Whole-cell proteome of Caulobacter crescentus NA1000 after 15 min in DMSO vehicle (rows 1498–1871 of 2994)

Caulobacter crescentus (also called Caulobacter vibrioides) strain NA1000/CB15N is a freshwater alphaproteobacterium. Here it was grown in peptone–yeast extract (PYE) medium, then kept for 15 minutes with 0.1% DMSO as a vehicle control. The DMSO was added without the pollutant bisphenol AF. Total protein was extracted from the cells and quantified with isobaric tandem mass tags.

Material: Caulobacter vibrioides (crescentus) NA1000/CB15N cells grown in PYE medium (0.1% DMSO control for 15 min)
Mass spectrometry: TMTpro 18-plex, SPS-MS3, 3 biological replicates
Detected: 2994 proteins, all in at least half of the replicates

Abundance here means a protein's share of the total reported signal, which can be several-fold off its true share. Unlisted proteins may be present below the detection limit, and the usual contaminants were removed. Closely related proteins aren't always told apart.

Symbol	Name	Amount (%)
CCNA_00707	Conserved hypothetical membrane protein	0.017
CCNA_00030	Ribonuclease T2	0.017
CCNA_03186	DUF2855 domain-containing protein	0.017
dhmA	Haloalkane dehalogenase	0.017
CCNA_02279	Disulfide bond formation protein B	0.017
CCNA_03354	5-formyltetrahydrofolate cyclo-ligase	0.016
iolR	Transcriptional regulator IolR	0.016
corC	Magnesium and cobalt efflux protein CorC	0.016
CCNA_02211	Zinc ribbon domain protein	0.016
CCNA_00957	Porin O	0.016
CCNA_03265	CBS pair-family sensor histidine kinase/receiver domain protein	0.016
CCNA_02822	MerR-family transcriptional regulator	0.016
CCNA_03242	Succinic semialdehyde dehydrogenase	0.016
CCNA_02406	Membrane lipoprotein	0.016
CCNA_00065	S-adenosylmethionine-dependent methyltransferase	0.016
CCNA_01372	Cytokinin riboside 5'-monophosphate phosphoribohydrolase	0.016
CCNA_02471	Cobalt-zinc-cadmium resistance protein czcC	0.016
aroE	Shikimate dehydrogenase (NADP(+))	0.016
msrB	Peptide methionine sulfoxide reductase MsrB	0.016
CCNA_00358	Delta 3,5-delta2,4-dienoyl-CoA isomerase	0.016
CCNA_02427	dTTP/UTP pyrophosphatase	0.016
CCNA_01704	Cytochrome c	0.016
CCNA_01351	Two-component response regulator protein	0.016
CCNA_02909	Tetratricopeptide repeat-containing 2OG-Fe(II) oxygenase	0.016
stpA	Stalk cross-band protein StpA	0.016
CCNA_02240	Glycerophosphoryl diester phosphodiesterase	0.016
CCNA_01534	Lipoprotein	0.016
CCNA_01480	Uncharacterized protein	0.016
CCNA_00987	Stress response protein CsbD	0.016
CCNA_03815	GumN superfamily protein	0.016
cleD	Two-component receiver protein CleD	0.016
CCNA_00122	DUF1232 domain-containing protein	0.016
CCNA_01424	Tat pathway signal sequence domain protein	0.016
surF1	SURF1-like protein	0.016
pyrF	Orotidine 5'-phosphate decarboxylase	0.016
CCNA_01574	Arsenic resistance protein arsH	0.016
CCNA_02302	1-acyl-sn-glycerol-3-phosphate acyltransferase	0.016
CCNA_00853	Cytokinin riboside 5'-monophosphate phosphoribohydrolase	0.016
CCNA_03820	Outer-membrane lipoproteins carrier protein	0.016
flaN	Flagellar hook-associated protein 1	0.016
CCNA_00131	Rrf2 family protein	0.016
CCNA_01521	Exported protein	0.016
CCNA_01494	Cyclopropane-fatty-acyl-phospholipid synthase	0.016
CCNA_01840	MerR-family transcriptional regulator	0.016
CCNA_02404	ABC transporter ATP-binding protein	0.016
CCNA_00879	histidine kinase	0.016
CCNA_02741	Porin	0.016
mcsS	Small-conductance mechanosensitive channel	0.016
CCNA_02152	Phosphoglycerate mutase	0.016
trmL	tRNA (cytidine(34)-2'-O)-methyltransferase	0.016
CCNA_02464	UDP-glucose 6-dehydrogenase	0.016
pulD	Type II secretion pathway protein D	0.016
CCNA_01398	Peptidyl-prolyl cis-trans isomerase	0.016
CCNA_00811	TetR-family transcriptional regulator	0.016
CCNA_01371	Uncharacterized protein	0.016
CCNA_01302	Acetyltransferase domain protein	0.016
CCNA_00042	RNA-binding protein, YlxR family	0.016
CCNA_02157	HipB-family transcriptional regulator	0.016
CCNA_03245	Beta alanine-pyruvate transaminase	0.016
CCNA_03085	Nitropropane dioxygenase/trans-enoyl-CoA reductase family	0.015
CCNA_00331	Molybdate-binding protein	0.015
CCNA_02281	Aminopeptidase N	0.015
CCNA_00443	Chemotaxis protein cheW	0.015
CCNA_01502	Conserved membrane spanning protein	0.015
CCNA_01143	Endoribonuclease L-PSP	0.015
uxaC	Uronate isomerase	0.015
lnt	Apolipoprotein N-acyltransferase	0.015
CCNA_02056	ATP12 family chaperone protein	0.015
upp	Uracil phosphoribosyltransferase	0.015
CCNA_01846	histidine kinase	0.015
CCNA_03385	UPF0260 protein CCNA_03385	0.015
CCNA_02521	Putative pre-16S rRNA nuclease	0.015
CCNA_03315	Molybdopterin molybdenumtransferase	0.015
CCNA_00934	DUF4440 domain-containing protein	0.015
CCNA_00263	Uncharacterized protein	0.015
CCNA_01184	MutT/nudix family hydrolase	0.015
thiE	Thiamine-phosphate synthase	0.015
hisH	Imidazole glycerol phosphate synthase subunit HisH	0.015
tolQ	TolQ protein	0.015
CCNA_02689	2-oxo-4-hydroxy-4-carboxy-5-ureidoimidazoline decarboxylase	0.015
CCNA_01144	Cytochrome c oxidase polypeptide II	0.015
cerH	Ceramide hydroxylase	0.015
glpK	Glycerol kinase	0.015
CCNA_00356	Outer membrane protein	0.015
CCNA_00552	Cupin superfamily protein	0.015
pdxA	4-hydroxythreonine-4-phosphate dehydrogenase	0.015
rodZ	Helix-turn-helix DNA-binding protein RodZ	0.015
tacA	DNA-binding transcriptional regulator NtrC	0.015
recG	ATP-dependent DNA helicase recG	0.015
CCNA_00306	Lysophospholipid acyltransferase	0.015
CCNA_01430	DNA-binding protein	0.015
hisE	Phosphoribosyl-ATP pyrophosphatase	0.015
CCNA_02288	tRNA synthetase class I, catalytic domain protein	0.015
pyrB	Aspartate carbamoyltransferase	0.015
CCNA_03597	Acetylglutamate kinase	0.015
CCNA_03167	Lipoprotein	0.015
CCNA_02339	Methyltransferase	0.015
CCNA_00365	ornithine decarboxylase	0.015
sixA	Phosphohistidine phosphatase SixA	0.015
CCNA_01911	Glyoxalase family protein	0.015
CCNA_01159	Transporter, major facilitator superfamily	0.015
CCNA_00514	Pirin	0.015
ubiG	Ubiquinone biosynthesis O-methyltransferase	0.015
cztR	Transcriptional regulator CztR	0.015
phyR	Anti-anti sigma factor/receiver protein PhyR	0.015
bioA	Adenosylmethionine-8-amino-7-oxononanoate aminotransferase	0.015
CCNA_03179	NADH-dependent flavin oxidoreductase	0.015
CCNA_00867	YbjN domain-containing protein	0.015
CCNA_00534	Photosystem II stability/assembly factor-like protein	0.015
CCNA_02225	ArsR family/SAM-dependent transcriptional regulator	0.015
CCNA_01623	Phosphohydrolase, MutT/nudix family	0.015
pcm	Protein-L-isoaspartate O-methyltransferase	0.015
CCNA_02100	Beta-lactamase-inhibitor-like PepSY-like domain-containing protein	0.014
CCNA_02463	UDP-N-acetylglucosamine 4-epimerase	0.014
CCNA_00820	3-ketoacyl-CoA thiolase	0.014
glyQ	Glycine--tRNA ligase alpha subunit	0.014
def	Peptide deformylase	0.014
CCNA_01174	LysR-family transcriptional regulator	0.014
CCNA_02954	11-cis retinol dehydrogenase	0.014
CCNA_02957	ArsR-family transcriptional regulator	0.014
CCNA_00784	Peptidoglycan-associated outer membrane lipoprotein	0.014
CCNA_00061	Cytochrome p450	0.014
perB	UDP-perosamine 4-acetyl transferase PerB	0.014
mtgA	Biosynthetic peptidoglycan transglycosylase	0.014
cheU	CheU protein	0.014
CCNA_03570	Repair PSII-family membrane protein	0.014
CCNA_03407	Sodium export permease protein	0.014
CCNA_01598	Pyridine nucleotide-disulfide oxidoreductase	0.014
priA	Primosomal protein N'	0.014
CCNA_02608	DUF2939 domain-containing protein	0.014
CCNA_00440	STAS domain protein	0.014
CCNA_01618	Type-5 uracil-DNA glycosylase	0.014
CCNA_01581	Sporulation protein	0.014
CCNA_03873	Uncharacterized protein	0.014
mutM	Formamidopyrimidine-DNA glycosylase	0.014
CCNA_00881	ABC transporter ATP-binding protein	0.014
CCNA_01688	Potassium channel protein	0.014
CCNA_01068	Glycosyltransferase	0.014
CCNA_02230	Gluconate 2-dehydrogenase	0.014
CCNA_02349	Nucleoside phosphorylase	0.014
CCNA_02006	Lipoprotein releasing system ATP-binding protein lolD	0.014
CCNA_03520	Conserved hypothetical membrane protein	0.014
CCNA_01238	EF-hand domain protein	0.014
CCNA_00435	Amino acid transporter	0.014
CCNA_00859	Acetyltransferase, GNAT family	0.014
CCNA_00578	Family 67 glycosyl hydrolase protein	0.014
fljK	Flagellin	0.014
rsmG	Ribosomal RNA small subunit methyltransferase G	0.014
CCNA_01748	Methyltransferase	0.014
CCNA_00452	N-acetylglucosamine-6-phosphate deacetylase	0.013
CCNA_00412	CoA pyrophosphatase	0.013
CCNA_00170	TonB-dependent receptor	0.013
CCNA_03683	Maleylpyruvate isomerase	0.013
CCNA_02354	Phosphohydrolase, MutT/nudix family protein	0.013
CCNA_02218	DnaJ-like protein djlA	0.013
CCNA_00129	DUF1648 domain-containing protein	0.013
CCNA_02346	Arabinose-5-phosphate isomerase	0.013
nadK	NAD kinase	0.013
hisC	Histidinol-phosphate aminotransferase	0.013
CCNA_00638	Heme:hemopexin-binding protein	0.013
CCNA_03453	AcrR-family transcriptional regulator	0.013
CCNA_01374	Fe-S cluster assembly ABC-type transport system, permease and ATPase components	0.013
CCNA_02786	Guanylate cyclase	0.013
CCNA_02014	biotin--[biotin carboxyl-carrier protein] ligase	0.013
CCNA_03181	Alcohol dehydrogenase	0.013
iolC	5-dehydro-2-deoxygluconokinase IolC	0.013
CCNA_01686	Exopolyphosphatase GppA	0.013
CCNA_00192	Long-chain-fatty-acid--CoA ligase	0.013
coaE	Dephospho-CoA kinase	0.013
lpxC	UDP-3-O-acyl-N-acetylglucosamine deacetylase	0.013
CCNA_03062	Cell wall hydrolase family protein	0.013
CCNA_00407	Acetyltransferase	0.013
CCNA_03989	MarR-family HTH transcriptional regulator / N-acyltransferase	0.013
CCNA_03519	PadR-family transcriptional regulator	0.013
cysD	Sulfate adenylyltransferase subunit 2	0.013
CCNA_00989	Acyl esterase protein	0.013
CCNA_03332	Dihydropteroate synthase	0.013
CCNA_01836	Acyl-CoA thioesterase I/lysophospholipase	0.013
qoxB	Quinol cytochrome oxidase polypeptide I	0.013
CCNA_03260	6-carboxy-5,6,7,8-tetrahydropterin synthase	0.013
ftsX	Cell division protein FtsX	0.013
CCNA_01215	Histidine triad (HIT) hydrolase	0.013
CCNA_02912	Prolyl 4-hydroxylase, alpha subunit	0.013
CCNA_01182	Glutathione S-transferase	0.013
CCNA_03748	dTDP-4-dehydrorhamnose 3,5-epimerase	0.013
CCNA_03330	Nucleotidyltransferase family protein	0.013
CCNA_01038	Glyoxalase family protein	0.013
CCNA_00144	Heme chaperone HemW	0.013
cpaM	Polysaccharide deacetylase cpaM	0.013
CCNA_00111	Uncharacterized protein	0.013
mrrA	Single domain receiver protein MrrA	0.013
gmk	Guanylate kinase	0.013
CCNA_01342	Replication-associated recombination protein A	0.013
CCNA_01706	BetA-family choline dehydrogenase	0.013
CCNA_02587	histidine kinase	0.013
CCNA_02383	Alpha/beta hydrolase family protein	0.013
CCNA_03647	Lysophospholipid acyltransferase	0.013
CCNA_00676	PSK-family transcription factor	0.013
CCNA_02474	MarR-family transcriptional regulator	0.013
CCNA_01670	Sulfate transport ATP-binding protein cysA	0.013
CCNA_02497	DUF1800 domain-containing protein	0.013
CCNA_00337	TetR-family transcriptional regulator	0.013
CCNA_01673	AlphaE superfamily protein	0.013
CCNA_01373	Lipoprotein	0.013
cleA	Single domain receiver protein CleA	0.013
CCNA_01083	HATPase superfamily protein	0.013
CCNA_01864	TetR-family transcriptional regulator	0.013
CCNA_02709	CBS domain containing protein	0.013
CCNA_00809	Quinone oxidoreductase	0.013
CCNA_00601	MoxR-like ATPase	0.013
CCNA_03416	ADP-heptose:LPS heptosyltransferase	0.013
CCNA_01014	Cys-tRNA(Pro)/Cys-tRNA(Cys) deacylase	0.013
CCNA_02852	Uncharacterized protein	0.013
CCNA_00748	Ferrous iron transport protein A	0.013
CCNA_02548	HAD family hydrolase	0.013
CCNA_01500	DUF3089 domain-containing protein	0.013
recJ	Single-stranded-DNA-specific exonuclease RecJ	0.013
CCNA_01721	RNA polymerase sigma factor	0.013
CCNA_03412	NAD(P) transhydrogenase subunit beta	0.013
CCNA_01301	NAD-dependent formate dehydrogenase alpha subunit	0.013
moaC	Cyclic pyranopterin monophosphate synthase	0.013
CCNA_03811	LysR-family transcriptional regulator	0.013
CCNA_01149	TonB-dependent outer membrane receptor	0.013
ispDF	Bifunctional enzyme IspD/IspF	0.013
CCNA_03060	DUF1508 domain-containing protein	0.013
fcl	GDP-L-fucose synthase	0.013
CCNA_00973	Phosphatase	0.013
CCNA_00284	Pyrimidine 5'-nucleotidase family protein	0.013
CCNA_02744	GntR-family transcriptional regulator	0.012
CCNA_00963	Organic hydroperoxide resistance protein	0.012
greB	Transcription elongation factor GreB	0.012
CCNA_01505	DUF1508 domain-containing protein	0.012
aroQ	3-dehydroquinate dehydratase	0.012
CCNA_03892	HD family metal-dependent phosphohydrolase	0.012
gph	Phosphoglycolate phosphatase	0.012
CCNA_01195	LacI-family transcriptional regulator SucR	0.012
CCNA_00485	Pseudouridine synthase	0.012
xseB	Exodeoxyribonuclease 7 small subunit	0.012
CCNA_00734	GumN superfamily protein	0.012
CCNA_02449	DUF2491 domain-containing protein	0.012
CCNA_02700	Xanthine dehydrogenase accessory protein XdhC	0.012
CCNA_01656	Endonuclease/exonuclease/phosphatase family protein	0.012
cobQ	Cobyric acid synthase	0.012
CCNA_01117	Uncharacterized protein	0.012
CCNA_00249	SCO1/SenC family protein	0.012
CCNA_00401	Enoyl-CoA hydratase	0.012
fliX	Flagellar assembly regulator FliX	0.012
CCNA_03730	dTDP-4-dehydrorhamnose reductase	0.012
lgt	Phosphatidylglycerol--prolipoprotein diacylglyceryl transferase	0.012
CCNA_03773	Uncharacterized protein	0.012
CCNA_00524	Conserved hypothetical cytosolic protein	0.012
CCNA_02113	Aspartate racemase	0.012
CCNA_00454	GntR-family transcriptional regulator	0.012
abfA	non-reducing end alpha-L-arabinofuranosidase	0.012
purE	N5-carboxyaminoimidazole ribonucleotide mutase	0.012
CCNA_00350	DUF484 domain-containing protein	0.012
CCNA_00246	Cyclohexanol dehydrogenase	0.012
CCNA_01118	DUF1491 domain-containing protein	0.012
ftsE	Cell division ATP-binding protein FtsE	0.012
CCNA_00363	Acid phosphatase	0.012
CCNA_02422	Short chain dehydrogenase	0.012
CCNA_00668	Capsular polysaccharide biosynthesis protein	0.012
spdR	Two-component receiver protein SpdR	0.012
hmgA	Homogentisate 1,2-dioxygenase	0.012
CCNA_03157	DUF4198 domain-containing protein	0.012
CCNA_03613	3-hydroxybutyryl-CoA dehydratase	0.012
CCNA_02315	Cro/CI-family transcriptional regulator	0.012
hfsE	Polyisoprenylphosphate hexose-1-phosphotransferase hfsE	0.012
CCNA_01248	TetR-family transcriptional regulator	0.012
CCNA_00691	Ferredoxin	0.012
yciB	Inner membrane-spanning protein YciB	0.012
CCNA_01464	Uncharacterized protein	0.012
CCNA_03637	Triphosphate tunnel metalloenzyme family protein	0.012
CCNA_01843	Malate synthase	0.012
CCNA_00561	Conserved hypothetical cytosolic protein	0.012
CCNA_02434	DUF2948 domain-containing protein	0.012
CCNA_00304	3-deoxy-D-manno-octulosonic acid transferase	0.012
CCNA_02206	DUF924 domain-containing protein	0.012
tolA	TolA protein	0.012
CCNA_01025	Uncharacterized protein	0.012
trpF	N-(5'-phosphoribosyl)anthranilate isomerase	0.012
shpA	Histidine phosphotransferase ShpA	0.012
CCNA_00076	Uncharacterized protein	0.012
CCNA_00692	PAS-family GGDEF/EAL protein	0.012
CCNA_02986	Uncharacterized protein	0.012
CCNA_03970	Uncharacterized protein	0.012
CCNA_03673	Uncharacterized protein	0.012
CCNA_03693	Creatinine amidohydrolase family protein	0.012
CCNA_02636	HEAT repeat domain-containing protein	0.012
thiS	ThiaminS ubiquitin-like sulfur carrier protein ThiS	0.012
CCNA_02965	Cell wall hydrolase family protein	0.012
CCNA_01410	Cyclohexanone monooxygenase	0.012
CCNA_03579	DUF883 domain-containing protein	0.012
phyK	histidine kinase	0.012
CCNA_01343	Ribosomal large subunit pseudouridine synthase C	0.012
CCNA_02703	5-hydroxyisourate hydrolase	0.011
CCNA_02979	Cysteine desulfhydrase/selenocysteine lyase	0.011
CCNA_01213	YjgP/YjgQ family membrane permease	0.011
CCNA_03059	Conserved hypothetical membrane protein	0.011
truA	tRNA pseudouridine synthase A	0.011
moeB	Molybdopterin biosynthesis protein MoeB	0.011
CCNA_03586	protein-glutamate O-methyltransferase	0.011
CCNA_03501	Threonylcarbamoyl-AMP synthase	0.011
CCNA_00414	Type 1 glutamine amidotransferase (GATase1) domain protein	0.011
CCNA_00757	Lysyl-tRNA synthetase	0.011
CCNA_01388	Methyltransferase	0.011
CCNA_02590	Aldo-keto reductase family protein	0.011
CCNA_02181	Phosphatase/phosphohexomutase family protein	0.011
glnA2	Glutamine synthetase	0.011
CCNA_02407	Hydrolase, nudix family	0.011
CCNA_02415	Xre-family transcriptional regulator	0.011
CCNA_02908	HAD superfamily hydrolase	0.011
kefB	Glutathione-regulated potassium-efflux system protein kefB	0.011
CCNA_03446	Feruloyl-CoA synthetase	0.011
CCNA_03320	Biotin carboxylase	0.011
CCNA_00912	Beta-lactamase family protein	0.011
CCNA_00527	YbjN domain-containing protein	0.011
CCNA_03749	2-hydroxy-6-oxo-6-phenylhexa-2,4-dienoate hydrolase	0.011
flgD	Basal-body rod modification protein FlgD	0.011
CCNA_03279	Short chain dehydrogenase	0.011
CCNA_01198	dTDP-4-dehydrorhamnose reductase	0.011
CCNA_00381	Adenine DNA glycosylase	0.011
CCNA_00984	Phosphinothricin N-acetyltransferase	0.011
nuoN	NADH-quinone oxidoreductase subunit N	0.011
CCNA_02538	Endoglucanase E	0.011
ihfB	Integration host factor subunit beta	0.011
CCNA_02430	UPF0262 protein CCNA_02430	0.011
CCNA_01235	AcrR-family transcriptional regulator	0.011
CCNA_00271	Uncharacterized protein	0.011
CCNA_01699	LacI-family transcriptional regulator	0.011
CCNA_02108	TolB protein/tail-specific protease	0.011
CCNA_03771	Dehydrogenase with MaoC-like domain/dehydrogenase with MaoC-like domain	0.011
CCNA_02679	Conserved transmembrane protein	0.011
CCNA_03119	Uncharacterized protein	0.011
CCNA_01462	Lactate 2-monooxygenase	0.011
CCNA_03492	M50-like Site-2 protease	0.011
CCNA_02091	Uncharacterized protein	0.011
flgL	Flagellar hook-associated protein FlgL	0.011
CCNA_00107	UPF0434 protein CCNA_00107	0.011
rutA	Pyrimidine monooxygenase RutA	0.011
tipR	Transcriptional regulator TipR	0.011
higA	Transcriptional regulator, antitoxin protein higA	0.011
nth	Endonuclease III	0.011
CCNA_01715	GPH-family phosphatase	0.011
CCNA_00877	Uncharacterized protein	0.011
CCNA_02236	Chitooligosaccharide deacetylase	0.011
CCNA_01698	Endo-1,3-1,4-beta glucanase-related protein	0.011
pssZ	Polyisoprenylphosphate hexose-1-phosphotransferase pssZ	0.01
CCNA_00079	MerR-family transcriptional regulator	0.01
CCNA_00895	Uncharacterized protein	0.01
CCNA_00840	Sialic acid-specific 9-O-acetylesterase	0.01
CCNA_02102	Glycosyl hydrolase	0.01
CCNA_01909	ABC transporter substrate-binding protein	0.01
CCNA_02708	Rrf2 family protein	0.01
mmpA	Membrane endopeptidase MmpA	0.01
CCNA_03202	Lipid A 3-O-deacylase PagL	0.01
CCNA_00428	DUF3606 domain-containing protein	0.01
CCNA_03098	Aspartyl protease	0.01
CCNA_03482	Transport permease protein	0.01
CCNA_01681	RimI-like acetyltransferase	0.01
CCNA_00574	Alpha-N-acetylglucosaminidase	0.01
CCNA_01271	MarR-family transcriptional regulator	0.01
CCNA_00421	7,8-dihydroneopterin aldolase	0.01
ctpA	Protein tyrosine phosphatase CtpA	0.01
CCNA_01762	YjgP/YjgQ family membrane permease	0.01
CCNA_00118	protein O-GlcNAc transferase	0.01
CCNA_02437	LysR-family transcriptional regulator	0.01
tatC	Sec-independent protein translocase protein TatC	0.01
CCNA_02579	Cytochrome P450	0.01
CCNA_03027	histidine kinase	0.01
rodA	Peptidoglycan glycosyltransferase MrdB	0.01
CCNA_03687	carbonic anhydrase	0.01
CCNA_00420	Uncharacterized protein	0.01
tadA	tRNA-specific adenosine deaminase	0.01